nuoL NADH dehydrogenase subunit L in Flavobacterium johnsoniae

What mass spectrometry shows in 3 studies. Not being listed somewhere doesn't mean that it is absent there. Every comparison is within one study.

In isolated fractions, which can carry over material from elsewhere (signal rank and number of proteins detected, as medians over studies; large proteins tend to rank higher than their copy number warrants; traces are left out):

cultured cells, outer membrane; #230 of 1800 (1 study)
cultured cells, soluble fraction; #360 of 2400 (1 study)
cultured cells, membranes; #350 of 1700 (2 studies, 310 to 380)